== Pgm1 Phosphoglucomutase-1 in Rattus norvegicus ==

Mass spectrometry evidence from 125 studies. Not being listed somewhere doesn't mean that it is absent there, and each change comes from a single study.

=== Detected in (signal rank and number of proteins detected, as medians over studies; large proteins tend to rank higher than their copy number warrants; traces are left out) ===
- skeletal muscle	no. 53 of 2600 (2 studies, 28 to 78)
- gastrocnemius muscle	no. 21 of 400 (1 study)
- plantaris muscle	no. 39 of 1100 (1 study)
- muscle	no. 60 of 1400 (1 study)
- cardiomyocytes	no. 110 of 3500 (4 studies, 72 to 450)
- tibialis anterior muscle	no. 50 of 640 (1 study)
- primitive heart tube	no. 180 of 7100 (1 study)
- left ventricle	no. 170 of 5400 (1 study)
- cerebrospinal fluid	no. 76 of 990 (1 study)
- right ventricle	no. 150 of 3200 (2 studies, 140 to 160)
- NR8383 macrophages	no. 100 of 1300 (1 study)
- right atrium	no. 210 of 5700 (1 study)
- liver	no. 170 of 3300 (13 studies, middle half 140 to 260)
- left atrium	no. 230 of 5600 (1 study)
- medial prefrontal cortex	no. 210 of 4500 (1 study)
- lateral septum	no. 190 of 3800 (1 study)
- heart ventricle	no. 150 of 2100 (1 study)
- heart left ventricle	no. 200 of 3300 (5 studies, 110 to 320)
- oligodendrocyte precursor cells	no. 210 of 3400 (1 study)
- medial amygdala	no. 260 of 4500 (1 study)
- neurointermediate lobe of pituitary	no. 340 of 7400 (2 studies, 320 to 360)
- INS-1E cells	no. 340 of 6300 (2 studies, 220 to 450)
- frontal cortex	no. 340 of 5800 (2 studies, 280 to 410)
- cochlea	no. 210 of 2000 (1 study)
- hippocampus	no. 300 of 4000 (11 studies, middle half 230 to 370)
- heart	no. 230 of 2100 (13 studies, middle half 190 to 280)
- trigeminal ganglion	no. 440 of 4800 (1 study)
- astrocytes	no. 300 of 2200 (2 studies, 130 to 470)
- spinal cord	no. 480 of 5500 (4 studies, 250 to 1200)
- INS-1 832/13 cells	no. 370 of 3200 (1 study)
- nucleus accumbens	no. 510 of 5900 (2 studies, 190 to 830)
- cerebellar white matter	no. 470 of 4900 (1 study)
- C6 cells	no. 220 of 1100 (2 studies, 210 to 240)
- INS-1 cells	no. 490 of 5000 (1 study)
- neocortex	no. 400 of 3300 (1 study)
- brain	no. 390 of 3100 (6 studies, 290 to 770)
- primary hepatocytes	no. 340 of 2200 (1 study)
- spinal dorsal horn	no. 310 of 1700 (1 study)
- cardiac fibroblasts	no. 400 of 2800 (1 study)
- Sertoli cells	no. 500 of 4400 (1 study)
- cardiomyocyte-neuron co-culture	no. 390 of 2500 (1 study)
- cortical neurons	no. 460 of 3300 (2 studies, 320 to 610)
- ependymal cells	no. 290 of 1100 (1 study)
- kidney	no. 610 of 4000 (6 studies, 530 to 710)
- prostate	no. 620 of 3900 (1 study)
- cerebellum molecular layer	no. 760 of 5100 (1 study)
- PC12 cells	no. 640 of 3600 (3 studies, 240 to 1100)
- retina	no. 280 of 690 (1 study)
- spermatocytes	no. 740 of 4300 (1 study)
- spermatids	no. 770 of 4200 (1 study)
- colon	no. 500 of 1800 (1 study)
- visual cortex	no. 520 of 1900 (1 study)
- cerebral cortex	no. 760 of 3900 (1 study)
- heart primordium	no. 1000 of 7200 (1 study)
- bronchoalveolar lavage fluid	no. 410 of 1100 (1 study)
- NR8383 cells	no. 750 of 3700 (2 studies, 130 to 1400)
- cultured neuronal cells	no. 1100 of 6300 (1 study)
- urine	no. 600 of 1900 (1 study)
- RCS cells	no. 800 of 3400 (1 study)
- kidney tubules	no. 1100 of 5900 (1 study)
- liver microtissues	no. 430 of 880 (1 study)
- skin	no. 440 of 780 (1 study)
- ovary	no. 800 of 2400 (1 study)
- submandibular gland	no. 1100 of 4700 (1 study)
- thymus	no. 1000 of 3800 (1 study)
- R28 cells	no. 1200 of 4200 (1 study)
- testis	no. 1000 of 3000 (4 studies, 830 to 1600)
- lung	no. 1300 of 5100 (3 studies, 980 to 1400)
- glomerulus	no. 1700 of 6200 (1 study)
- bone marrow mesenchymal stromal cells	no. 2000 of 7300 (1 study)
- atrial cardiomyocytes	no. 1900 of 4400 (1 study)

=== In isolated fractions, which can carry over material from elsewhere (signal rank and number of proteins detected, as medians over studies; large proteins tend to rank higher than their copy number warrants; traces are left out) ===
- prefrontal cortex, synaptosol	no. 55 of 850 (1 study)
- prefrontal cortex, cytosol	no. 73 of 1200 (2 studies)
- INS-1E cells, cytoplasm	no. 190 of 6800 (1 study)
- hippocampus, synaptoneurosomes	no. 200 of 3800 (1 study)
- prefrontal cortex, non-synaptic mitochondria	no. 130 of 960 (1 study)
- juxtamedullary renal cortex, depleted of abundant proteins	no. 170 of 1500 (1 study)
- PC12 cells, culture medium	no. 190 of 1900 (1 study)
- outer renal cortex, depleted of abundant proteins	no. 180 of 1500 (1 study)
- neonatal ventricular myocytes, culture medium	no. 120 of 620 (1 study)
- heart, mitochondria	no. 150 of 790 (1 study)
- frontal cortex, synaptosomes	no. 470 of 6700 (1 study)
- right ventricle, mitochondria	no. 430 of 2500 (1 study)
- prefrontal cortex, synaptosomes	no. 390 of 1800 (1 study)
- cultured neurons, membranes	no. 550 of 2300 (1 study)
- cultured neuronal cells, culture medium	no. 620 of 2900 (1 study)
- striatum, membranes	no. 600 of 2400 (1 study)
- liver, microsomes	no. 940 of 5400 (1 study)

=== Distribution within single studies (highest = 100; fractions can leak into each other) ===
- right ventricle 100, left ventricle 80, right atrium 43, left atrium 39
- skeletal muscle 100, liver 11, heart 10, brain 5, down to spleen 1
- skeletal muscle 100, kidney 7, lung 2, testis 2
- liver 100, brain 57, kidney 40, testis 19
- fractions of INS-1E cells: cytoplasm 100, whole 33, nucleus 1, membranes 1

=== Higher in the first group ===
- left ventricle myocardium of adult Wistar rats; supravalvar aortic stenosis vs sham control, both sedentary: 2× (n=10)
- membrane-enriched fraction of rat L6 myoblast cell line differentiated into myotubes; 3 days of differentiation vs undifferentiated myoblasts: 1.4× (n=3)
- membrane-enriched fraction of rat L6 myoblast cell line differentiated into myotubes; 7-day myotubes vs undifferentiated myoblasts: 2.5× (n=3)

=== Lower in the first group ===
- colonic epithelial cells isolated from male Wistar Munich rats; bile acid diet (1% w/w, 10 days) vs control diet: 1.4× (n=5)
- liver of male Sprague-Dawley rats; pork protein diet vs casein diet: 2.3× (n=10)
- neonatal rat ventricular myocytes in culture; Tbx18 transduction vs GFP transduction: 1.7× (n=5)

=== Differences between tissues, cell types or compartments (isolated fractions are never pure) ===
- Rattus norvegicus; brain vs liver: 1.8× lower (n=3)
- Rattus norvegicus; C6 glioma cells vs astrocytes: 2.2× higher (n=11)
- Rattus norvegicus; cardiac fibroblasts vs cardiomyocytes: 3.7× lower (n=3)
- Rattus norvegicus INS-1E cells; cytoplasm vs total lysate: 2.3× higher (n=3)
- Rattus norvegicus INS-1E cells; membrane fraction vs total lysate: 75× lower (n=3)
- Rattus norvegicus INS-1E cells; nucleus vs total lysate: 42× lower (n=3)
- Rattus norvegicus; kidney vs lung: 3.4× higher (n=8, technical repeats)
- Rattus norvegicus; kidney vs liver: 2.6× lower (n=3)
- heart tissue of rats; left atrium vs left ventricle: 2× lower (n=3)
- Rattus norvegicus; liver vs brain: 2.2× higher (n=8, technical repeats)
- Rattus norvegicus; lung vs kidney: 3.5× lower (n=4)
- Rattus norvegicus; skeletal muscle vs liver, both fresh frozen: 5.8× higher (n=4)
- heart tissue of rats; right atrium vs right ventricle: 2.3× lower (n=3)
- Rattus norvegicus; skeletal muscle vs heart: 12× higher (n=8, technical repeats)
- Rattus norvegicus; leg muscle vs kidney: 14× higher (n=4)
- Rattus norvegicus; testis vs liver, both fresh frozen: 8.4× lower (n=4)
- Rattus norvegicus; testis vs kidney: 3.6× lower (n=4)
- Rattus norvegicus; testis vs liver: 5× lower (n=3)

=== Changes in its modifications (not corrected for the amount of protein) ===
- S117 phosphorylation (P38652): differentiated rat L6 myotubes; aripiprazole vs untreated: 2.5× higher (n=4)
- S117 phosphorylation (P38652): differentiated rat L6 myotubes; thapsigargin vs untreated: 2.4× higher (n=4)
- S117 phosphorylation (P38652): differentiated rat L6 myotubes; heat stress vs untreated: 4.5× higher (n=4)
- T507 phosphorylation (Q499Q4): kidney of Wistar rats; cyclosporine A (3 weeks) vs saline vehicle: 1.3× lower (n=4)